== PA4642 – Aminopeptidase, Pseudomonas aeruginosa [Q9HVF0] ==

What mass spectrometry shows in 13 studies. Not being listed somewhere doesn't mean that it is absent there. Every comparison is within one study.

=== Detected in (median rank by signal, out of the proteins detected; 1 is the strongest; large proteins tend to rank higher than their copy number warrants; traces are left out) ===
  intracellular in epithelial cells (Pseudomonas aeruginosa with Homo sapiens): no. 870 of 4200 (1 study)
  cultured cells: no. 840 of 2800 (9 studies, middle half 680 to 1100)
  cultured cells (Pseudomonas aeruginosa with Pseudomonas phage phiKZ): no. 1500 of 3000 (2 studies, 1300 to 1800)
  cultured cells (Pseudomonas aeruginosa with Pseudomonas phage WCHPA-P1): no. 2200 of 3400 (1 study)

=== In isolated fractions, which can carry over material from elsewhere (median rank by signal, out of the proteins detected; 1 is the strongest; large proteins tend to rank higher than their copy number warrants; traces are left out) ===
  cultured cells, extracellular vesicles: no. 270 of 1800 (1 study)
  cultured cells, soluble fraction: no. 590 of 2200 (1 study)

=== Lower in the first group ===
  Pseudomonas aeruginosa clinical isolate LESB58 grown in cation-adjusted Mueller-Hinton broth | carbenicillin (4 h) vs untreated 4 h control | 2.1-fold (n=4)
  Pseudomonas aeruginosa cultured in LB medium to early stationary phase | oxaborole-resistant mutant 5 vs wild type | 2-fold (n=4)
  Pseudomonas aeruginosa cultured in LB medium to early stationary phase | oxaborole-resistant mutant 7 vs wild type | 2-fold (n=4)
  Pseudomonas aeruginosa cultured in LB medium to early stationary phase | oxaborole-resistant mutant 10 vs wild type | 3-fold (n=4)
  Pseudomonas aeruginosa cultured in LB medium to early stationary phase | oxaborole-resistant mutant 11 vs wild type | 3.6-fold (n=4)